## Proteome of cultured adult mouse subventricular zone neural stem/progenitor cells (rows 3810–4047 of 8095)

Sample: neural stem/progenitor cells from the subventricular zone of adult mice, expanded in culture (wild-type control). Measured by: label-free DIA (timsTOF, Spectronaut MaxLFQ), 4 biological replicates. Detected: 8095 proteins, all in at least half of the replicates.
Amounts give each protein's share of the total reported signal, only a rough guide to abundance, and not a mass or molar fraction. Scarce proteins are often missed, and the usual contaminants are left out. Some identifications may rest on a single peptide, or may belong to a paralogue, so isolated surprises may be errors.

rank	gene_name	protein_id	description	amount (ppm)
3810	Lars2	Q8VDC0	Probable leucine--tRNA ligase, mitochondrial	26
3811	Znf598	Q80YR4	E3 ubiquitin-protein ligase ZNF598	26
3812	Ankrd52	Q8BTI7	Serine/threonine-protein phosphatase 6 regulatory ankyrin repeat subunit C	26
3813	Iqcj-Schip1/Schip1	A0A088MLT8	IQCJ-SCHIP1 readthrough transcript protein	26
3814	Rfx3	P48381	Transcription factor RFX3	26
3815	Mov10	P23249	Putative helicase MOV-10	26
3816	Selenoo	Q9DBC0	Protein adenylyltransferase SelO, mitochondrial	26
3817	Nme7	Q9QXL8	Nucleoside diphosphate kinase homolog 7	26
3818	Vgll4	Q80V24	Transcription cofactor vestigial-like protein 4	26
3819	Rrp15	Q9CYX7	RRP15-like protein	26
3820	Wdr35	Q8BND3	WD repeat-containing protein 35	26
3821	Wtap	Q9ER69	Pre-mRNA-splicing regulator WTAP	26
3822	Nip7	Q9CXK8	60S ribosome subunit biogenesis protein NIP7 homolog	25
3823	Sumf2	Q8BPG6	Inactive C-alpha-formylglycine-generating enzyme 2	25
3824	Vars2	Q3U2A8	Valine--tRNA ligase, mitochondrial	25
3825	Akt3	Q9WUA6	RAC-gamma serine/threonine-protein kinase	25
3826	Nt5dc3	Q3UHB1	5'-nucleotidase domain-containing protein 3	25
3827	Limk2	O54785	LIM domain kinase 2	25
3828	Rnf114	Q9ET26	E3 ubiquitin-protein ligase RNF114	25
3829	Chid1	Q922Q9	Chitinase domain-containing protein 1	25
3830	Acsl5	Q8JZR0	Long-chain-fatty-acid--CoA ligase 5	25
3831	Nrf1	Q9WU00	Nuclear respiratory factor 1	25
3832	Trappc4	Q9ES56	Trafficking protein particle complex subunit 4	25
3833	Wdr55	Q9CX97	WD repeat-containing protein 55	25
3834	Nudt3	Q9JI46	Diphosphoinositol polyphosphate phosphohydrolase 1	25
3835	Snx12	O70493	Sorting nexin-12	25
3836	Sema6d	Q76KF0	Semaphorin-6D	25
3837	Dhps	Q3TXU5	Deoxyhypusine synthase	25
3838	Mapre3	Q6PER3	Microtubule-associated protein RP/EB family member 3	25
3839	Ppfia2	Q8BSS9	Liprin-alpha-2	25
3840	Hmox1	P14901	Heme oxygenase 1	25
3841	Fndc3b	Q6NWW9	Fibronectin type III domain-containing protein 3B	25
3842	Smc6	Q924W5	Structural maintenance of chromosomes protein 6	25
3843	Unk	Q8BL48	RING finger protein unkempt homolog	25
3844	Wac	Q924H7	WW domain-containing adapter protein with coiled-coil	25
3845	Gins3	Q9CY94	DNA replication complex GINS protein PSF3	25
3846	Fam110a	Q8R184	Protein FAM110A	25
3847	Fgd1	P52734	FYVE, RhoGEF and PH domain-containing protein 1	25
3848	Dnajb4	Q9D832	DnaJ homolog subfamily B member 4	25
3849	Mthfd2l	D3YZG8	Bifunctional methylenetetrahydrofolate dehydrogenase/cyclohydrolase 2, mitochondrial	25
3850	Tns3	Q5SSZ5	Tensin-3	25
3851	Sdad1	Q80UZ2	Protein SDA1 homolog	25
3852	Tspan3	Q9QY33	Tetraspanin-3	25
3853	Ada	P03958	Adenosine deaminase	25
3854	Gpx1	P11352	Glutathione peroxidase 1	25
3855	Pdcd2	P46718	Programmed cell death protein 2	25
3856	Slc39a7	Q31125	Zinc transporter SLC39A7	25
3857	Babam1	Q3UI43	BRISC and BRCA1-A complex member 1	25
3858	Stx8	O88983	Syntaxin-8	25
3859	Prxl2a	Q9CYH2	Peroxiredoxin-like 2A	25
3860	Ate1	Q9Z2A5	Arginyl-tRNA--protein transferase 1	25
3861	Dph1	Q5NCQ5	2-(3-amino-3-carboxypropyl)histidine synthase subunit 1	25
3862	Ttf2	Q5NC05	Transcription termination factor 2	25
3863	Wasf1	Q8R5H6	Actin-binding protein WASF1	25
3864	Gkap1	Q9JMB0	G kinase-anchoring protein 1	25
3865	Med16	Q6PGF3	Mediator of RNA polymerase II transcription subunit 16	25
3866	Smg8	Q8VE18	Nonsense-mediated mRNA decay factor SMG8	25
3867	Ccdc12	Q8R344	Coiled-coil domain-containing protein 12	25
3868	Etv6	P97360	Transcription factor ETV6	25
3869	Cmss1	Q9CZT6	Protein CMSS1	25
3870	Stim2	P83093	Stromal interaction molecule 2	25
3871	Eif4a2	P10630	Eukaryotic initiation factor 4A-II	25
3872	Cplx2	P84086	Complexin-2	25
3873	Samd4b	Q80XS6	Protein Smaug homolog 2	25
3874	Map4k5	Q8BPM2	Mitogen-activated protein kinase kinase kinase kinase 5	25
3875	Znf629	Q6A085	Zinc finger protein 629	25
3876	Nucb2	P81117	Nucleobindin-2	25
3877	Cpt1c	Q8BGD5	Palmitoyl thioesterase CPT1C	25
3878	Adi1	Q99JT9	Acireductone dioxygenase	25
3879	Rlig1	Q8BHN7	RNA ligase 1	25
3880	Retreg3	Q9CQV4	Reticulophagy regulator 3	25
3881	Coa7	Q921H9	Cytochrome c oxidase assembly factor 7	25
3882	Thoc6	Q5U4D9	THO complex subunit 6 homolog	25
3883	Cdkn1b	P46414	Cyclin-dependent kinase inhibitor 1B	25
3884	Ears2	Q9CXJ1	Nondiscriminating glutamyl-tRNA synthetase EARS2, mitochondrial	25
3885	Med13	Q5SWW4	Mediator of RNA polymerase II transcription subunit 13	25
3886	Nebl	Q9DC07	LIM zinc-binding domain-containing Nebulette	25
3887	Xiap	Q60989	E3 ubiquitin-protein ligase XIAP	25
3888	Tent4b	Q68ED3	Terminal nucleotidyltransferase 4B	25
3889	Elovl5	Q8BHI7	Very long chain fatty acid elongase 5	25
3890	Mpc2	Q9D023	Mitochondrial pyruvate carrier 2	25
3891	Foxk2	Q3UCQ1	Forkhead box protein K2	25
3892	Txndc15	Q6P6J9	Thioredoxin domain-containing protein 15	25
3893	Smyd5	Q3TYX3	Protein-lysine N-trimethyltransferase SMYD5	25
3894	Tpgs1	Q99MS8	Tubulin polyglutamylase complex subunit 1	25
3895	Stam2	O88811	Signal transducing adapter molecule 2	24
3896	Rsl24d1	Q99L28	Probable ribosome biogenesis protein RLP24	24
3897	Coq7	P97478	NADPH-dependent 3-demethoxyubiquinone 3-hydroxylase, mitochondrial	24
3898	Slc38a3	Q9DCP2	Sodium-coupled neutral amino acid transporter 3	24
3899	Ift122	Q6NWV3	Intraflagellar transport protein 122 homolog	24
3900	Wdr91	Q7TMQ7	WD repeat-containing protein 91	24
3901	Fn3krp	Q8K274	Ketosamine-3-kinase	24
3902	Tmem11	Q8BK08	Transmembrane protein 11, mitochondrial	24
3903	Mapt	P10637	Microtubule-associated protein tau	24
3904	Crebbp	P45481	Histone lysine acetyltransferase CREBBP	24
3905	Fyttd1	Q91Z49	UAP56-interacting factor	24
3906	Phc2	Q9QWH1	Polyhomeotic-like protein 2	24
3907	Mgst1	Q91VS7	Microsomal glutathione S-transferase 1	24
3908	Cd1d1	P11609	Antigen-presenting glycoprotein CD1d1	24
3909	Ist1	Q9CX00	IST1 homolog	24
3910	Repin1	Q5U4E2	DNA-binding protein REPIN1	24
3911	Kctd5	Q8VC57	BTB/POZ domain-containing protein KCTD5	24
3912	Znf281	Q99LI5	Zinc finger protein 281	24
3913	Clk3	O35492	Dual specificity protein kinase CLK3	24
3914	Rnaseh2b	Q80ZV0	Ribonuclease H2 subunit B	24
3915	Ctu1	Q99J10	Cytoplasmic tRNA 2-thiolation protein 1	24
3916	Stat5b	P42232	Signal transducer and activator of transcription 5B	24
3917	Gabarapl1	Q8R3R8	Gamma-aminobutyric acid receptor-associated protein-like 1	24
3918	Riox1	Q9JJF3	Ribosomal oxygenase 1	24
3919	Fem1b	Q9Z2G0	Protein fem-1 homolog B	24
3920	Pus7l	Q8CE46	Pseudouridylate synthase PUS7L	24
3921	Xpo4	Q9ESJ0	Exportin-4	24
3922	Phldb1	Q6PDH0	Pleckstrin homology-like domain family B member 1	24
3923	Tmem167a	Q9CR64	Protein kish-A	24
3924	Brcc3	P46737	Lys-63-specific deubiquitinase BRCC36	24
3925	Spats2l	Q91WJ7	SPATS2-like protein	24
3926	Uqcr11	Q9CPX8	Cytochrome b-c1 complex subunit 10	24
3927	Fam118a	Q91YN1	Protein FAM118A	24
3928	Utp3	Q9JI13	Something about silencing protein 10	24
3929	Suox	Q8R086	Sulfite oxidase, mitochondrial	24
3930	Pde6d	O55057	Retinal rod rhodopsin-sensitive cGMP 3',5'-cyclic phosphodiesterase subunit delta	24
3931	Prag1	Q571I4	Inactive tyrosine-protein kinase PRAG1	24
3932	Timm21	Q8CCM6	Mitochondrial import inner membrane translocase subunit Tim21	24
3933	Cdh20	Q9Z0M3	Cadherin-20	24
3934	Cxadr	P97792	Coxsackievirus and adenovirus receptor homolog	24
3935	Med10	Q9CXU0	Mediator of RNA polymerase II transcription subunit 10	24
3936	Hikeshi	Q9DD02	Protein Hikeshi	24
3937	Mnat1	P51949	CDK-activating kinase assembly factor MAT1	24
3938	Plcl1	Q3USB7	Inactive phospholipase C-like protein 1	24
3939	Fastkd2	Q922E6	FAST kinase domain-containing protein 2, mitochondrial	24
3940	Uri1	Q3TLD5	Unconventional prefoldin RPB5 interactor	24
3941	Golga7	Q91W53	Golgin subfamily A member 7	24
3942	Mrps26	Q80ZS3	Small ribosomal subunit protein mS26	24
3943	Znf512	Q69Z99	Zinc finger protein 512	24
3944	Map2k7	Q8CE90	Dual specificity mitogen-activated protein kinase kinase 7	24
3945	Mapk10	Q61831	Mitogen-activated protein kinase 10	24
3946	Znrf2	Q71FD5	E3 ubiquitin-protein ligase ZNRF2	24
3947	Tbc1d10b	Q8BHL3	TBC1 domain family member 10B	24
3948	Tspan6	O70401	Tetraspanin-6	24
3949	Dbr1	Q923B1	Lariat debranching enzyme	24
3950	Pld3	O35405	5'-3' exonuclease PLD3	24
3951	Sec14l2	Q99J08	SEC14-like protein 2	24
3952	Ilvbl	Q8BU33	2-hydroxyacyl-CoA lyase 2	24
3953	Hmbox1	Q8BJA3	Homeobox-containing protein 1	24
3954	Lrrfip2	Q91WK0	Leucine-rich repeat flightless-interacting protein 2	24
3955	Angel2	Q8K1C0	Protein angel homolog 2	24
3956	Ext2	P70428	Exostosin-2	24
3957	Nubp2	Q9R061	Cytosolic Fe-S cluster assembly factor NUBP2	24
3958	Lbh	Q9CX60	Protein LBH	24
3959	Cd276	Q8VE98	CD276 antigen	24
3960	Phc1	Q64028	Polyhomeotic-like protein 1	24
3961	Slc4a8	Q8JZR6	Electroneutral sodium bicarbonate exchanger 1	24
3962	Tma7	Q8K003	Translation machinery-associated protein 7	24
3963	Nfatc2ip	O09130	NFATC2-interacting protein	24
3964	Man2b2	O54782	Epididymis-specific alpha-mannosidase	24
3965	Cdk5rap2	Q8K389	CDK5 regulatory subunit-associated protein 2	24
3966	Sufu	Q9Z0P7	Suppressor of fused homolog	24
3967	Eif2ak2	Q03963	Interferon-induced, double-stranded RNA-activated protein kinase	24
3968	Mecp2	Q9Z2D6	Methyl-CpG-binding protein 2	23
3969	Dynll2	Q9D0M5	Dynein light chain 2, cytoplasmic	23
3970	Nf2	P46662	Merlin	23
3971	Uqcrq	Q9CQ69	Cytochrome b-c1 complex subunit 8	23
3972	Ifitm3	Q9CQW9	Interferon-induced transmembrane protein 3	23
3973	Dcxr	Q91X52	L-xylulose reductase	23
3974	Rsrc2	A2RTL5	Arginine/serine-rich coiled-coil protein 2	23
3975	Erlec1	Q8VEH8	Endoplasmic reticulum lectin 1	23
3976	Ccdc134	Q8C7V8	Coiled-coil domain-containing protein 134	23
3977	Coq5	Q9CXI0	2-methoxy-6-polyprenyl-1,4-benzoquinol methylase, mitochondrial	23
3978	Ier3ip1	Q9CR20	Immediate early response 3-interacting protein 1	23
3979	Clstn1	Q9EPL2	Calsyntenin-1	23
3980	Armt1	A6H630	Damage-control phosphatase ARMT1	23
3981	Surf6	P70279	Surfeit locus protein 6	23
3982	Mbnl2	Q8C181	Muscleblind-like protein 2	23
3983	Haus7	Q8BKT8	HAUS augmin-like complex subunit 7	23
3984	Ints8	Q80V86	Integrator complex subunit 8	23
3985	Tubgcp4	Q9D4F8	Gamma-tubulin complex component 4	23
3986	Adar	Q99MU3	Double-stranded RNA-specific adenosine deaminase	23
3987	Abcg2	Q7TMS5	Broad substrate specificity ATP-binding cassette transporter ABCG2	23
3988	Cemip2	Q5FWI3	Cell surface hyaluronidase	23
3989	Hspa1b/Hspa1a	P17879	Heat shock 70 kDa protein 1B	23
3990	Polg	P54099	DNA polymerase subunit gamma-1	23
3991	Trappc10	Q3TLI0	Trafficking protein particle complex subunit 10	23
3992	F8a1	Q00558	40-kDa huntingtin-associated protein	23
3993	Psme3ip1	Q91WE2	PSME3-interacting protein	23
3994	Ranbp10	Q6VN19	Ran-binding protein 10	23
3995	Tpp1	O89023	Tripeptidyl-peptidase 1	23
3996	Arnt	P53762	Aryl hydrocarbon receptor nuclear translocator	23
3997	Phf10	Q9D8M7	PHD finger protein 10	23
3998	Grm3	Q9QYS2	Metabotropic glutamate receptor 3	23
3999	Specc1l	Q2KN98	Cytospin-A	23
4000	Hcfc2	Q9D968	Host cell factor 2	23
4001	Notch3	Q61982	Neurogenic locus notch homolog protein 3	23
4002	Kct2	Q8K201	Keratinocyte-associated transmembrane protein 2	23
4003	Pimreg	Q8BFY7	Protein PIMREG	23
4004	Mfn2	Q80U63	Mitofusin-2	23
4005	Ndufa6	Q9CQZ5	NADH dehydrogenase [ubiquinone] 1 alpha subcomplex subunit 6	23
4006	Gemin6	Q9CX53	Gem-associated protein 6	23
4007	Heatr5a	Q5PRF0	HEAT repeat-containing protein 5A	23
4008	Rufy2	Q8R4C2	RUN and FYVE domain-containing protein 2	23
4009	Cep85	Q8BMK0	Centrosomal protein of 85 kDa	23
4010	Abitram	Q80ZQ9	Protein Abitram	23
4011	Pacc1	Q9D771	Proton-activated chloride channel	23
4012	Atp5mj	P56379	ATP synthase F(0) complex subunit j, mitochondrial	23
4013	Noc4l	Q8BHY2	Nucleolar complex protein 4 homolog	23
4014	Emc6	Q9CQW0	ER membrane protein complex subunit 6	23
4015	Kif23	E9Q5G3	Kinesin-like protein KIF23	23
4016	Myo10	F8VQB6	Unconventional myosin-X	23
4017	Sfr1	Q8BP27	Swi5-dependent recombination DNA repair protein 1 homolog	23
4018	Steep1	Q8VDP2	STING ER exit protein	23
4019	Slc25a15	Q9WVD5	Mitochondrial ornithine transporter 1	23
4020	Sdcbp	O08992	Syntenin-1	23
4021	Tmem87a	Q8BXN9	Transmembrane protein 87A	23
4022	Mrps16	Q9CPX7	Small ribosomal subunit protein bS16m	23
4023	Akr1b7	P21300	Aldo-keto reductase family 1 member B7	23
4024	Bcl7c	O08664	B-cell CLL/lymphoma 7 protein family member C	23
4025	Mapk9	Q9WTU6	Mitogen-activated protein kinase 9	23
4026	Dph2	Q9CR25	2-(3-amino-3-carboxypropyl)histidine synthase subunit 2	23
4027	Mageh1	Q9NWG9	Melanoma-associated antigen H1	23
4028	Snf8	Q9CZ28	Vacuolar-sorting protein SNF8	23
4029	Exosc2	Q8VBV3	Exosome complex component RRP4	23
4030	Slc1a4	O35874	Neutral amino acid transporter A	23
4031	Phf14	Q9D4H9	PHD finger protein 14	23
4032	Chek1	O35280	Serine/threonine-protein kinase Chk1	23
4033	Rabgef1	Q9JM13	Rab5 GDP/GTP exchange factor	23
4034	Als2	Q920R0	Alsin	23
4035	Exosc1	Q9DAA6	Exosome complex component CSL4	23
4036	Exd2	Q8VEG4	Exonuclease 3'-5' domain-containing protein 2	23
4037	Gpaa1	Q9WTK3	GPI-anchor transamidase component GPAA1	23
4038	Adck1	Q9D0L4	AarF domain-containing protein kinase 1	23
4039	Smyd2	Q8R5A0	N-lysine methyltransferase SMYD2	23
4040	Gba2	Q69ZF3	Non-lysosomal glucosylceramidase	23
4041	Eif2ak3	Q9Z2B5	Eukaryotic translation initiation factor 2-alpha kinase 3	23
4042	Morc3	F7BJB9	MORC family CW-type zinc finger protein 3	23
4043	DSCC1	Q14AI0	Sister chromatid cohesion protein DCC1	23
4044	Sco2	Q8VCL2	Protein SCO2 homolog, mitochondrial	23
4045	Aida	Q8C4Q6	Axin interactor, dorsalization-associated protein	23
4046	Arhgap42	B2RQE8	Rho GTPase-activating protein 42	23
4047	Os9	Q8K2C7	Protein OS-9	23